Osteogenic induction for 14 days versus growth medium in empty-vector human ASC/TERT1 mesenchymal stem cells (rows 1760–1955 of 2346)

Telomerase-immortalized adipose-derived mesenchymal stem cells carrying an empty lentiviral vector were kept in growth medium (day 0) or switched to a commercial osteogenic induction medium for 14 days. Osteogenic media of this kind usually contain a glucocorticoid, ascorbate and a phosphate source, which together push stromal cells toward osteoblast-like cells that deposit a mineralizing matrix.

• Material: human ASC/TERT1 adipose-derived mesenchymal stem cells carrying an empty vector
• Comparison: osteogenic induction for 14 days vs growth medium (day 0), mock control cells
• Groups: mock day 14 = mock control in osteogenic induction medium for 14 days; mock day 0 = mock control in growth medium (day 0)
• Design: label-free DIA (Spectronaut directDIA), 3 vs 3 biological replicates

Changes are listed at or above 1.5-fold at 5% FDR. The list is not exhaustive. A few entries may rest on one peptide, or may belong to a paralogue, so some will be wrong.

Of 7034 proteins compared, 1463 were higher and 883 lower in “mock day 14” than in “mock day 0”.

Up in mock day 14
gene_name	protein	factor
HADHA	Trifunctional enzyme subunit alpha, mitochondrial	1.9×
FAM180A	Protein FAM180A	1.9×
DERL1	Derlin-1	1.9×
CROCC	Rootletin	1.9×
ANAPC2	Anaphase-promoting complex subunit 2	1.9×
MAB21L2	Protein mab-21-like 2	1.9×
SDHB	Succinate dehydrogenase [ubiquinone] iron-sulfur subunit, mitochondrial	1.9×
EPS8L2	Epidermal growth factor receptor kinase substrate 8-like protein 2	1.9×
CYB5B	Cytochrome b5 type B	1.9×
ITPK1	Inositol-tetrakisphosphate 1-kinase	1.9×
AGRN	Agrin	1.9×
BPGM	Bisphosphoglycerate mutase	1.9×
ITPRIP	Inositol 1,4,5-trisphosphate receptor-interacting protein	1.9×
CNRIP1	CB1 cannabinoid receptor-interacting protein 1	1.9×
CNN2	Calponin-2	1.9×
FCHSD1	F-BAR and double SH3 domains protein 1	1.9×
COL3A1	Collagen alpha-1(III) chain	1.9×
HSDL2	Hydroxysteroid dehydrogenase-like protein 2	1.9×
DNAJC10	DnaJ homolog subfamily C member 10	1.9×
NDUFV1	NADH dehydrogenase [ubiquinone] flavoprotein 1, mitochondrial	1.9×
SPNS1	Protein spinster homolog 1	1.9×
ACSF2	Medium-chain acyl-CoA ligase ACSF2, mitochondrial	1.9×
PLSCR3	Phospholipid scramblase 3	1.9×
HECW2	E3 ubiquitin-protein ligase HECW2	1.9×
PCBD1	Pterin-4-alpha-carbinolamine dehydratase	1.9×
MAN2A2	Alpha-mannosidase 2x	1.9×
NHLRC3	NHL repeat-containing protein 3	1.9×
TOMM5	Mitochondrial import receptor subunit TOM5 homolog	1.9×
AASS	Alpha-aminoadipic semialdehyde synthase, mitochondrial	1.9×
NAV1	Neuron navigator 1	1.9×
DDRGK1	DDRGK domain-containing protein 1	1.9×
GPCPD1	Glycerophosphocholine phosphodiesterase GPCPD1	1.9×
SPCS1	Signal peptidase complex subunit 1	1.9×
ELP3	Elongator complex protein 3	1.9×
RBMS2	RNA-binding motif, single-stranded-interacting protein 2	1.9×
CREB3L1	Cyclic AMP-responsive element-binding protein 3-like protein 1	1.9×
RAB4A	Ras-related protein Rab-4A	1.9×
ARL6IP6	ADP-ribosylation factor-like protein 6-interacting protein 6	1.9×
SLMAP	Sarcolemmal membrane-associated protein	1.9×
TEAD1	Transcriptional enhancer factor TEF-1	1.9×
JAK1	Tyrosine-protein kinase JAK1	1.9×
DECR2	Peroxisomal 2,4-dienoyl-CoA reductase [(3E)-enoyl-CoA-producing]	1.9×
PEX11B	Peroxisomal membrane protein 11B	1.9×
LASP1	LIM and SH3 domain protein 1	1.9×
ADARB1	Double-stranded RNA-specific editase 1	1.9×
GOLT1B	Vesicle transport protein GOT1B	1.9×
TMEM260	Protein O-mannosyl-transferase TMEM260	1.9×
SHMT1	Serine hydroxymethyltransferase, cytosolic	1.9×
TMX2	Thioredoxin-related transmembrane protein 2	1.9×
CLCN5	H(+)/Cl(-) exchange transporter 5	1.9×
SEC61B	Protein transport protein Sec61 subunit beta	1.9×
NDUFV2	NADH dehydrogenase [ubiquinone] flavoprotein 2, mitochondrial	1.9×
GLA	Alpha-galactosidase A	1.9×
POGLUT2	Protein O-glucosyltransferase 2	1.9×
SFXN3	Sideroflexin-3	1.9×
COL14A1	Collagen alpha-1(XIV) chain	1.9×
GLRX	Glutaredoxin-1	1.9×
SPPL2B	Signal peptide peptidase-like 2B	1.9×
CD151	CD151 antigen	1.9×
ECE1	Endothelin-converting enzyme 1	1.9×
MCOLN1	Mucolipin-1	1.9×
MT-ATP6	ATP synthase F(0) complex subunit a	1.9×
ANTXR1	Anthrax toxin receptor 1	1.9×
MACROH2A1	Core histone macro-H2A.1	1.9×
BCL11A	BCL11 transcription factor A	1.9×
GLB1	Beta-galactosidase	1.9×
CRTAP	Cartilage-associated protein	1.9×
PDGFRB	Platelet-derived growth factor receptor beta	1.9×
CYCS	Cytochrome c	1.9×
SLC25A4	ADP/ATP translocase 1	1.9×
TCAF1	TRPM8 channel-associated factor 1	1.9×
ZCCHC3	Zinc finger CCHC domain-containing protein 3	1.9×
RALGAPA1	Ral GTPase-activating protein subunit alpha-1	1.9×
SYNE2	Nesprin-2	1.9×
HK1	Hexokinase-1	1.9×
ITGAV	Integrin alpha-V	1.9×
COX5B	Cytochrome c oxidase subunit 5B, mitochondrial	1.9×
MAPKBP1	Mitogen-activated protein kinase-binding protein 1	1.9×
LTBP1	Latent-transforming growth factor beta-binding protein 1	1.9×
MECP2	Methyl-CpG-binding protein 2	1.9×
DOK1	Docking protein 1	1.9×
PSMB10	Proteasome subunit beta type-10	1.8×
RAB12	Ras-related protein Rab-12	1.8×
SLC25A1	Tricarboxylate transport protein, mitochondrial	1.8×
APOO	MICOS complex subunit MIC26	1.8×
GSK3B	Glycogen synthase kinase-3 beta	1.8×
BRI3	Membrane protein BRI3	1.8×
PHLDA2	Pleckstrin homology-like domain family A member 2	1.8×
ST3GAL2	CMP-N-acetylneuraminate-beta-galactosamide-alpha-2,3-sialyltransferase 2	1.8×
GBP1	Guanylate-binding protein 1	1.8×
NOMO1	BOS complex subunit NOMO1	1.8×
GMPR	GMP reductase 1	1.8×
NDUFS3	NADH dehydrogenase [ubiquinone] iron-sulfur protein 3, mitochondrial	1.8×
GOLIM4	Golgi integral membrane protein 4	1.8×
ALG2	Alpha-1,3/1,6-mannosyltransferase ALG2	1.8×
AIFM1	Apoptosis-inducing factor 1, mitochondrial	1.8×
KIAA1217	Sickle tail protein homolog	1.8×
CSGALNACT2	Chondroitin sulfate N-acetylgalactosaminyltransferase 2	1.8×
MFN1	Mitofusin-1	1.8×
TMEM245	Transmembrane protein 245	1.8×
ITGB1	Integrin beta-1	1.8×
NDUFS4	NADH dehydrogenase [ubiquinone] iron-sulfur protein 4, mitochondrial	1.8×
DHCR24	Delta(24)-sterol reductase	1.8×
CAV1	Caveolin-1	1.8×
NCLN	BOS complex subunit NCLN	1.8×
SUN1	SUN domain-containing protein 1	1.8×
ELP1	Elongator complex protein 1	1.8×
DCDC1	Doublecortin domain-containing protein 1	1.8×
FKBP11	Peptidyl-prolyl cis-trans isomerase FKBP11	1.8×
ARL8A	ADP-ribosylation factor-like protein 8A	1.8×
RBPMS	RNA-binding protein with multiple splicing	1.8×
EXOC6B	Exocyst complex component 6B	1.8×
MARCHF5	E3 ubiquitin-protein ligase MARCHF5	1.8×
CYRIB	CYFIP-related Rac1 interactor B	1.8×
COX7C	Cytochrome c oxidase subunit 7C, mitochondrial	1.8×
TSPAN9	Tetraspanin-9	1.8×

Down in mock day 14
gene	protein	factor
PRPF40A	Pre-mRNA-processing factor 40 homolog A	1.5×
BRD4	Bromodomain-containing protein 4	1.5×
TSPAN31	Tetraspanin-31	1.5×
WDR6	tRNA (34-2'-O)-methyltransferase regulator WDR6	1.5×
RXRB	Retinoic acid receptor RXR-beta	1.5×
MCMBP	Mini-chromosome maintenance complex-binding protein	1.5×
DDX52	Probable ATP-dependent RNA helicase DDX52	1.5×
RBM14	RNA-binding protein 14	1.5×
MPHOSPH6	M-phase phosphoprotein 6	1.5×
UBTF	Nucleolar transcription factor 1	1.5×
PCBP3	Poly(rC)-binding protein 3	1.5×
RFC4	Replication factor C subunit 4	1.5×
FUCA2	Plasma alpha-L-fucosidase	1.5×
GEMIN8	Gem-associated protein 8	1.5×
PPP6R3	Serine/threonine-protein phosphatase 6 regulatory subunit 3	1.5×
IPO11	Importin-11	1.5×
SRRM2	Serine/arginine repetitive matrix protein 2	1.5×
IFT25	Intraflagellar transport protein 25 homolog	1.5×
NOL6	Nucleolar protein 6	1.5×
PDCD2	Programmed cell death protein 2	1.5×
SUGP2	SURP and G-patch domain-containing protein 2	1.5×
PIK3R2	Phosphatidylinositol 3-kinase regulatory subunit beta	1.5×
DDX60	Probable ATP-dependent RNA helicase DDX60	1.5×
ZNF280C	Zinc finger protein 280C	1.5×
NDRG3	Protein NDRG3	1.5×
HMBS	Porphobilinogen deaminase	1.5×
C1RL	Complement C1r subcomponent-like protein	1.5×
RAB8B	Ras-related protein Rab-8B	1.5×
NTPCR	Cancer-related nucleoside-triphosphatase	1.5×
KHSRP	Far upstream element-binding protein 2	1.5×
LSM6	U6 snRNA-associated Sm-like protein LSm6	1.5×
DNAJB1	DnaJ homolog subfamily B member 1	1.5×
YTHDF3	YTH domain-containing family protein 3	1.5×
INTS5	Integrator complex subunit 5	1.5×
DDX17	Probable ATP-dependent RNA helicase DDX17	1.5×
PLOD2	Procollagen-lysine,2-oxoglutarate 5-dioxygenase 2	1.5×
EEF1AKMT2	EEF1A lysine methyltransferase 2	1.5×
SRSF3	Serine/arginine-rich splicing factor 3	1.5×
DUSP12	Dual specificity protein phosphatase 12	1.5×
DDX55	ATP-dependent RNA helicase DDX55	1.5×
DCAF6	DDB1- and CUL4-associated factor 6	1.5×
MRPL58	Large ribosomal subunit protein mL62	1.5×
AK2	Adenylate kinase 2, mitochondrial	1.5×
ECSIT	Evolutionarily conserved signaling intermediate in Toll pathway, mitochondrial	1.5×
SNRPGP15/SNRPG	Putative small nuclear ribonucleoprotein G-like protein 15	1.5×
SAFB	Scaffold attachment factor B1	1.5×
DNAAF10	Dynein axonemal assembly factor 10	1.5×
HNRNPC	Heterogeneous nuclear ribonucleoproteins C1/C2	1.5×
UBXN7	UBX domain-containing protein 7	1.5×
THADA	tRNA (32-2'-O)-methyltransferase regulator THADA	1.5×
HDHD5	Haloacid dehalogenase-like hydrolase domain-containing 5	1.5×
SNX5	Sorting nexin-5	1.5×
DPH6	Diphthine--ammonia ligase	1.5×
EMG1	Ribosomal RNA small subunit methyltransferase NEP1	1.5×
ACIN1	Apoptotic chromatin condensation inducer in the nucleus	1.5×
NUDT12	NAD-capped RNA hydrolase NUDT12	1.5×
IMP3	U3 small nucleolar ribonucleoprotein protein IMP3	1.5×
TBL3	Transducin beta-like protein 3	1.5×
HNRNPA1	Heterogeneous nuclear ribonucleoprotein A1	1.5×
UBA2	SUMO-activating enzyme subunit 2	1.5×
UBQLN4	Ubiquilin-4	1.5×
CPSF6	Cleavage and polyadenylation specificity factor subunit 6	1.5×
YARS1	Tyrosine--tRNA ligase, cytoplasmic	1.5×
RRM2B	Ribonucleoside-diphosphate reductase subunit M2 B	1.5×
NDUFAF7	Protein arginine methyltransferase NDUFAF7, mitochondrial	1.5×
FRYL	Protein furry homolog-like	1.5×
PTCD3	Small ribosomal subunit protein mS39	1.5×
REXO4	RNA exonuclease 4	1.5×
TKT	Transketolase	1.5×
RACK1	Small ribosomal subunit protein RACK1	1.5×
HPS5	BLOC-2 complex member HPS5	1.5×
BMS1	Ribosome biogenesis protein BMS1 homolog	1.5×
STK3	Serine/threonine-protein kinase 3	1.5×
ECI2	Enoyl-CoA delta isomerase 2	1.5×
CHAMP1	Chromosome alignment-maintaining phosphoprotein 1	1.5×
TAOK3	Serine/threonine-protein kinase TAO3	1.5×
STAG2	Cohesin subunit SA-2	1.5×
ALDH6A1	Methylmalonate-semialdehyde/malonate-semialdehyde dehydrogenase [acylating], mitochondrial	1.5×
SNRPD3	Small nuclear ribonucleoprotein Sm D3	1.5×
FARSB	Phenylalanine--tRNA ligase beta subunit	1.5×